## Splicing factor 3b subunit 2 (SF3B2) in Equus caballus

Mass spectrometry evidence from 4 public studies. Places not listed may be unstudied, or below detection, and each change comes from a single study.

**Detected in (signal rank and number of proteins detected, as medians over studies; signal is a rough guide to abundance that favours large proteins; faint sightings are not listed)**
• myofibroblasts; #410 of 3200 (1 study)
• superficial digital flexor tendon; #940 of 4600 (1 study)
• common digital extensor tendon; #1100 of 3800 (1 study)
• deep digital flexor tendon; #1200 of 3900 (1 study)
• right ventricle; #1700 of 4600 (1 study)
• right atrium; #1800 of 4800 (1 study)
• left ventricle; #1800 of 4500 (1 study)
• left atrium; #1900 of 4500 (1 study)
• endometrium; #1300 of 2000 (1 study)